ARNTL (BMAL1) chromatin interactome in human LNCaP prostate cancer cells after enzalutamide treatment

Enzalutamide is an androgen receptor antagonist used to treat prostate cancer, and its use can rewire which transcription factors control tumour cell genes. ARNTL (BMAL1), a core circadian clock transcription factor that pairs with CLOCK or NPAS2, was captured together with its chromatin-bound partners by RIME from LNCaP cells exposed to 10 µM enzalutamide for 48 hours. A non-specific IgG pull-down from equally treated cells serves as the control.

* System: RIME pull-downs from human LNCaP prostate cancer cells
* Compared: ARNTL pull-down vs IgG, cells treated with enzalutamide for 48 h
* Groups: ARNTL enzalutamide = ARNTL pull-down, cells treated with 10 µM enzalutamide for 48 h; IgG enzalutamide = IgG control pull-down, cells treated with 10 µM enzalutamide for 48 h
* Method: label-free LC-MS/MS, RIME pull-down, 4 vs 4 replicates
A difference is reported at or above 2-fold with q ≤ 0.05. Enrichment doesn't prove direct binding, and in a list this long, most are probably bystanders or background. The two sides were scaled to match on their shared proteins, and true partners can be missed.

Of 2090 proteins compared, 264 were enriched.

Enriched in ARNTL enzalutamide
gene name,protein,fold,same direction in
ILKAP,Integrin-linked kinase-associated serine/threonine phosphatase 2C,200×,4/4
NVL,Nuclear valosin-containing protein-like,140×,4/4
CSNK1D,Casein kinase I isoform delta,120×,4/4
MTCL2,Microtubule cross-linking factor 2,73×,4/4
AHCTF1,Protein ELYS,43×,4/4
GSS,Glutathione synthetase,31×,4/4
PRUNE2,Protein prune homolog 2,29×,4/4
ATAD3A,ATPase family AAA domain-containing protein 3A,29×,4/4
PLGRKT,Plasminogen receptor (KT),28×,4/4
RNF40,E3 ubiquitin-protein ligase BRE1B,23×,4/4
DKC1,H/ACA ribonucleoprotein complex subunit DKC1,20×,4/4
CRACR2B,EF-hand calcium-binding domain-containing protein 4A,20×,4/4
DCTN3,Dynactin subunit 3,16×,4/4
ATAD3B,ATPase family AAA domain-containing protein 3B,14×,4/4
RBM12,RNA-binding protein 12,12×,4/4
RNF20,E3 ubiquitin-protein ligase BRE1A,11×,4/4
DOCK7,Dedicator of cytokinesis protein 7,11×,4/4
NUP188,Nucleoporin NUP188,10×,4/4
DCTN2,Dynactin subunit 2,10×,4/4
LEMD3,Inner nuclear membrane protein Man1,9.7×,4/4
DHX9,ATP-dependent RNA helicase A,8.9×,4/4
ARID1A,AT-rich interactive domain-containing protein 1A,8.5×,4/4
NCOR2,Nuclear receptor corepressor 2,8.4×,4/4
POM121C,Nuclear envelope pore membrane protein POM 121C,8.3×,4/4
NUP153,Nuclear pore complex protein Nup153,7.9×,4/4
POLD1,DNA polymerase delta catalytic subunit,7.4×,4/4
DIDO1,Death-inducer obliterator 1,7×,4/4
ZC3HC1,Zinc finger C3HC-type protein 1,6.9×,4/4
MTREX,Exosome RNA helicase MTR4,6.6×,4/4
CDC27,Cell division cycle protein 27 homolog,6.4×,4/4
NUP160,Nuclear pore complex protein Nup160,6.3×,4/4
SUPT5H,Transcription elongation factor SPT5,6×,4/4
UCHL5,Ubiquitin carboxyl-terminal hydrolase isozyme L5,6×,4/4
SMPD4,Sphingomyelin phosphodiesterase 4,5.9×,4/4
SIN3A,Paired amphipathic helix protein Sin3a,5.6×,4/4
KDM6A,Lysine-specific demethylase 6A,5.6×,4/4
PFKP,"ATP-dependent 6-phosphofructokinase, platelet type",5.3×,4/4
HCFC1,Host cell factor 1,5.3×,4/4
NUP133,Nuclear pore complex protein Nup133,5.3×,4/4
NUP50,Nuclear pore complex protein Nup50,5.2×,4/4
SF3B4,Splicing factor 3B subunit 4,5.2×,4/4
RALBP1,RalA-binding protein 1,4.9×,4/4
TMEM209,Transmembrane protein 209,4.9×,4/4
SF3B2,Splicing factor 3B subunit 2,4.8×,4/4
SQSTM1,Sequestosome-1,4.7×,4/4
CHERP,Calcium homeostasis endoplasmic reticulum protein,4.4×,4/4
DCTN1,Dynactin subunit 1,4.4×,4/4
SMARCA4,SWI/SNF-related matrix-associated actin-dependent regulator of chromatin subfamily A member 4,4.4×,4/4
CHD4,Chromodomain-helicase-DNA-binding protein 4,4.4×,4/4
NDUFA5,NADH dehydrogenase [ubiquinone] 1 alpha subcomplex subunit 5,4.4×,4/4
NUP85,Nuclear pore complex protein Nup85,4.3×,4/4
BAZ1B,Tyrosine-protein kinase BAZ1B,4.2×,4/4
BRD4,Bromodomain-containing protein 4,4.2×,4/4
NELFE,Negative elongation factor E,4.1×,4/4
XAB2,Pre-mRNA-splicing factor SYF1,4.1×,4/4
CDC73,Parafibromin,4×,4/4
EMD,Emerin,3.9×,4/4
NUP43,Nucleoporin Nup43,3.9×,4/4
GATAD2A,Transcriptional repressor p66-alpha,3.9×,4/4
ADNP,Activity-dependent neuroprotector homeobox protein,3.9×,4/4
DNMT1,DNA (cytosine-5)-methyltransferase 1,3.8×,4/4
HOXB13,Homeobox protein Hox-B13,3.8×,4/4
ATRX,Transcriptional regulator ATRX,3.7×,4/4
MLH1,DNA mismatch repair protein Mlh1,3.6×,4/4
TIMM50,Mitochondrial import inner membrane translocase subunit TIM50,3.6×,4/4
NUP58,Nucleoporin p58/p45,3.6×,4/4
NELFB,Negative elongation factor B,3.6×,4/4
NUP214,Nuclear pore complex protein Nup214,3.6×,4/4
RPA3,Replication protein A 14 kDa subunit,3.5×,4/4
RBM10,RNA-binding protein 10,3.5×,4/4
RFC1,Replication factor C subunit 1,3.5×,4/4
TBL1XR1,F-box-like/WD repeat-containing protein TBL1XR1,3.5×,4/4
PAF1,RNA polymerase II-associated factor 1 homolog,3.4×,4/4
TBK1,Serine/threonine-protein kinase TBK1,3.4×,4/4
IRF2BPL,Probable E3 ubiquitin-protein ligase IRF2BPL,3.3×,4/4
NXF1,Nuclear RNA export factor 1,3.3×,4/4
TLE3,Transducin-like enhancer protein 3,3.3×,4/4
IRF2BP2,Interferon regulatory factor 2-binding protein 2,3.2×,4/4
NFIC,Nuclear factor 1 C-type,3.2×,4/4
SUPT16H,FACT complex subunit SPT16,3.2×,4/4
NUP35,Nucleoporin NUP35,3.1×,4/4
OGT,UDP-N-acetylglucosamine--peptide N-acetylglucosaminyltransferase 110 kDa subunit,3.1×,4/4
ZFPL1,Zinc finger protein-like 1,3.1×,4/4
TOP2A,DNA topoisomerase 2-alpha,3.1×,4/4
PDS5A,Sister chromatid cohesion protein PDS5 homolog A,3.1×,4/4
NUP107,Nuclear pore complex protein Nup107,3.1×,4/4
HMCES,Abasic site processing protein HMCES,3.1×,4/4
LIG3,DNA ligase 3,3.1×,4/4
FOXA1,Hepatocyte nuclear factor 3-alpha,3×,4/4
HLTF,Helicase-like transcription factor,3×,4/4
DFFA,DNA fragmentation factor subunit alpha,3×,4/4
XPO5,Exportin-5,3×,4/4
BCAS2,Pre-mRNA-splicing factor SPF27,3×,4/4
KDM1A,Lysine-specific histone demethylase 1A,3×,4/4
SF3A2,Splicing factor 3A subunit 2,3×,4/4
PCYT1A,Choline-phosphate cytidylyltransferase A,3×,4/4
TOP2B,DNA topoisomerase 2-beta,3×,4/4
ITPRID2,Protein ITPRID2,3×,4/4
PPP1R8,Nuclear inhibitor of protein phosphatase 1,2.9×,4/4
CDC5L,Cell division cycle 5-like protein,2.9×,4/4
NFIX,Nuclear factor 1 X-type,2.9×,4/4
RAD21,Double-strand-break repair protein rad21 homolog,2.9×,4/4
PPM1G,Protein phosphatase 1G,2.9×,4/4
SNRPA1,U2 small nuclear ribonucleoprotein A',2.8×,4/4
ANAPC1,Anaphase-promoting complex subunit 1,2.8×,4/4
CDK11B/CDK11A,Cyclin-dependent kinase 11B,2.8×,4/4
EXOSC10,Exosome complex component 10,2.8×,4/4
FAM50A,Protein FAM50A,2.8×,4/4
MTA1,Metastasis-associated protein MTA1,2.8×,4/4
HDAC2,Histone deacetylase 2,2.8×,4/4
SUGP2,SURP and G-patch domain-containing protein 2,2.8×,4/4
RANGAP1,Ran GTPase-activating protein 1,2.7×,4/4
STAT1,Signal transducer and activator of transcription 1-alpha/beta,2.7×,4/4
TCEA1,Transcription elongation factor A protein 1,2.7×,4/4
TPR,Nucleoprotein TPR,2.7×,4/4
SF3A3,Splicing factor 3A subunit 3,2.7×,4/4
NUP98,Nuclear pore complex protein Nup98-Nup96,2.7×,4/4
PFKL,"ATP-dependent 6-phosphofructokinase, liver type",2.6×,4/4
NUP37,Nucleoporin Nup37,2.6×,4/4
HMGB3,High mobility group protein B3,2.6×,4/4
WDHD1,WD repeat and HMG-box DNA-binding protein 1,2.6×,4/4
PMS2,Mismatch repair endonuclease PMS2,2.6×,4/4
SF3B5,Splicing factor 3B subunit 5,2.6×,4/4
TARDBP,TAR DNA-binding protein 43,2.6×,4/4
AAAS,Aladin,2.6×,4/4
RANBP2,E3 SUMO-protein ligase RanBP2,2.6×,4/4
TMPO,"Lamina-associated polypeptide 2, isoform alpha",2.6×,4/4
WRNIP1,ATPase WRNIP1,2.6×,4/4
SUMO1,Small ubiquitin-related modifier 1,2.6×,4/4
WBP11,WW domain-binding protein 11,2.6×,4/4
DNAJC9,DnaJ homolog subfamily C member 9,2.6×,4/4
WDR82,WD repeat-containing protein 82,2.5×,4/4
NUP205,Nuclear pore complex protein Nup205,2.5×,4/4
GTF2F2,General transcription factor IIF subunit 2,2.5×,4/4
SUMO2,Small ubiquitin-related modifier 2,2.5×,4/4
METTL3,N(6)-adenosine-methyltransferase catalytic subunit METTL3,2.5×,4/4
DDX42,ATP-dependent RNA helicase DDX42,2.5×,4/4
CDKN2AIP,CDKN2A-interacting protein,2.5×,4/4
NDC1,Nucleoporin NDC1,2.5×,4/4
PLRG1,Pleiotropic regulator 1,2.5×,4/4
FAM136A,Protein FAM136A,2.4×,4/4
NUP93,Nuclear pore complex protein Nup93,2.4×,4/4
STAT3,Signal transducer and activator of transcription 3,2.4×,4/4
THUMPD1,THUMP domain-containing protein 1,2.4×,4/4
RFC4,Replication factor C subunit 4,2.4×,4/4
EPM2AIP1,EPM2A-interacting protein 1,2.4×,4/4
CBX5,Chromobox protein homolog 5,2.4×,4/4
RECQL,ATP-dependent DNA helicase Q1,2.4×,4/4
TRIM28,Transcription intermediary factor 1-beta,2.4×,4/4
TCERG1,Transcription elongation regulator 1,2.4×,4/4
SCML2,Sex comb on midleg-like protein 2,2.4×,4/4
PCM1,Pericentriolar material 1 protein,2.4×,4/4
PDS5B,Sister chromatid cohesion protein PDS5 homolog B,2.4×,4/4
HDAC6,Protein deacetylase HDAC6,2.3×,4/4
REPIN1,DNA-binding protein REPIN1,2.3×,4/4
PAPSS1,Bifunctional 3'-phosphoadenosine 5'-phosphosulfate synthase 1,2.3×,4/4
ACTR1A,Alpha-centractin,2.3×,4/4
TALDO1,Transaldolase,2.3×,4/4
CNDP2,Cytosolic non-specific dipeptidase,2.3×,4/4
CTBP2,C-terminal-binding protein 2,2.3×,4/4
MCM3,DNA replication licensing factor MCM3,2.3×,4/4
TFRC,Transferrin receptor protein 1,2.3×,4/4
PPP1R10,Serine/threonine-protein phosphatase 1 regulatory subunit 10,2.3×,4/4
HMGB2,High mobility group protein B2,2.3×,4/4
CCAR1,Cell division cycle and apoptosis regulator protein 1,2.3×,4/4
WDR5,WD repeat-containing protein 5,2.2×,4/4
NUP155,Nuclear pore complex protein Nup155,2.2×,4/4
FKBP5,Peptidyl-prolyl cis-trans isomerase FKBP5,2.2×,4/4
HMGB1,High mobility group protein B1,2.2×,4/4
SF3B1,Splicing factor 3B subunit 1,2.2×,4/4
RBM17,Splicing factor 45,2.2×,4/4
DNAJC8,DnaJ homolog subfamily C member 8,2.2×,4/4
CBX3,Chromobox protein homolog 3,2.2×,4/4
SF3B3,Splicing factor 3B subunit 3,2.2×,4/4
MCM5,DNA replication licensing factor MCM5,2.2×,4/4
GTF3C4,General transcription factor 3C polypeptide 4,2.2×,4/4
NUP62,Nuclear pore glycoprotein p62,2.2×,4/4
POLR2A,DNA-directed RNA polymerase II subunit RPB1,2.2×,4/4
MAD1L1,Mitotic spindle assembly checkpoint protein MAD1,2.1×,4/4
HAT1,Histone acetyltransferase type B catalytic subunit,2.1×,4/4
RPA2,Replication protein A 32 kDa subunit,2.1×,4/4
NUP88,Nuclear pore complex protein Nup88,2.1×,4/4
SMCHD1,Structural maintenance of chromosomes flexible hinge domain-containing protein 1,2.1×,4/4
FEN1,Flap endonuclease 1,2.1×,4/4
ADAR,Double-stranded RNA-specific adenosine deaminase,2.1×,4/4
SMARCD2,SWI/SNF-related matrix-associated actin-dependent regulator of chromatin subfamily D member 2,2.1×,4/4
RFC5,Replication factor C subunit 5,2.1×,4/4
CRNKL1,Crooked neck-like protein 1,2.1×,4/4
HSPA4L,Heat shock 70 kDa protein 4L,2.1×,4/4
GNL3,Guanine nucleotide-binding protein-like 3,2.1×,4/4
IQGAP2,Ras GTPase-activating-like protein IQGAP2,2.1×,4/4
RBBP7,Histone-binding protein RBBP7,2.1×,4/4
CD2BP2,CD2 antigen cytoplasmic tail-binding protein 2,2.1×,4/4
MT-CO2,Cytochrome c oxidase subunit 2,2.1×,4/4
FLYWCH2,FLYWCH family member 2,2×,4/4
ZFR,Zinc finger RNA-binding protein,2×,4/4
MTA2,Metastasis-associated protein MTA2,2×,4/4
GTF2F1,General transcription factor IIF subunit 1,2×,4/4
RPA1,Replication protein A 70 kDa DNA-binding subunit,2×,4/4
DDX46,Probable ATP-dependent RNA helicase DDX46,2×,4/4
SRRT,Serrate RNA effector molecule homolog,2×,4/4
PHF6,PHD finger protein 6,2×,4/4
NELFA,Negative elongation factor A,2×,4/4

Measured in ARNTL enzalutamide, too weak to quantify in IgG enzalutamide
gene,protein,replicates detected
BMAL1,Basic helix-loop-helix ARNT-like protein 1,4/4
CHAF1A,Chromatin assembly factor 1 subunit A,4/4
CLOCK,Circadian locomoter output cycles protein kaput,4/4
PER2,Period circadian protein homolog 2,4/4
CRY1,Cryptochrome-1,4/4
RALGAPA1,Ral GTPase-activating protein subunit alpha-1,4/4
NPAS2,Neuronal PAS domain-containing protein 2,4/4
CIPC,CLOCK-interacting pacemaker,4/4
PUS7,Pseudouridylate synthase 7 homolog,4/4
CRY2,Cryptochrome-2,4/4
NHP2,H/ACA ribonucleoprotein complex subunit 2,4/4
PER1,Period circadian protein homolog 1,4/4
BMAL2,Basic helix-loop-helix ARNT-like protein 2,4/4
VPS11,Vacuolar protein sorting-associated protein 11 homolog,4/4
ANP32E,Acidic leucine-rich nuclear phosphoprotein 32 family member E,4/4
DMAC2,Distal membrane-arm assembly complex protein 2,4/4
PER3,Period circadian protein homolog 3,4/4
RGPD3,RanBP2-like and GRIP domain-containing protein 3,4/4
ZCCHC3,Zinc finger CCHC domain-containing protein 3,4/4
TLE5,TLE family member 5,4/4
TRAF3,TNF receptor-associated factor 3,4/4
AAR2,Protein AAR2 homolog,4/4
ZNF687,Zinc finger protein 687,4/4
SYNRG,Synergin gamma,4/4
PQBP1,Polyglutamine-binding protein 1,4/4
KDM1B,Lysine-specific histone demethylase 2,4/4
REPS1,RalBP1-associated Eps domain-containing protein 1,4/4
NKIRAS2,NF-kappa-B inhibitor-interacting Ras-like protein 2,4/4
ZMYND8,MYND-type zinc finger-containing chromatin reader ZMYND8,4/4
NFRKB,Nuclear factor related to kappa-B-binding protein,4/4
PAPOLA,Poly(A) polymerase alpha,4/4
RAB1A,Ras-related protein Rab-1A,4/4
TANK,TRAF family member-associated NF-kappa-B activator,4/4
MCM3AP,Germinal-center associated nuclear protein,4/4
LSM2,U6 snRNA-associated Sm-like protein LSm2,4/4
YY1,Transcriptional repressor protein YY1,4/4
GRHL2,Grainyhead-like protein 2 homolog,4/4
NOSIP,Nitric oxide synthase-interacting protein,4/4
FOXK1,Forkhead box protein K1,4/4
AP1G1,AP-1 complex subunit gamma-1,4/4
SIN3B,Paired amphipathic helix protein Sin3b,4/4
CCDC12,Coiled-coil domain-containing protein 12,4/4
PPP4R3B,Serine/threonine-protein phosphatase 4 regulatory subunit 3B,4/4
SPG7,Mitochondrial inner membrane m-AAA protease component paraplegin,4/4
GOSR1,Golgi SNAP receptor complex member 1,4/4
CHLSN,Protein cholesin,4/4
ZNF444,Zinc finger protein 444,4/4
BRD2,Bromodomain-containing protein 2,4/4
SRR,Serine racemase,4/4
PSMF1,Proteasome inhibitor PI31 subunit,4/4
BUD13,BUD13 homolog,4/4
POC1B,POC1 centriolar protein homolog B,4/4
BRWD1,Bromodomain and WD repeat-containing protein 1,4/4
NDUFA8,NADH dehydrogenase [ubiquinone] 1 alpha subcomplex subunit 8,4/4
ITSN1,Intersectin-1,4/4
INTS5,Integrator complex subunit 5,4/4
AFTPH,Aftiphilin,4/4
REPS2,RalBP1-associated Eps domain-containing protein 2,4/4
ZNF592,Zinc finger protein 592,4/4
MCRS1,Microspherule protein 1,4/4
ZMYM4,Zinc finger MYM-type protein 4,4/4

Core circadian activators and repressors were detected only with the ARNTL antibody: BMAL1, BMAL2, CLOCK, NPAS2, PER1, PER2, CRY1, CRY2 and CIPC. Chromatin regulators such as the nuclear receptor corepressor NCOR2 and the SWI/SNF subunit ARID1A are also enriched. Formaldehyde crosslinking means some of these may sit near ARNTL on chromatin without binding it directly.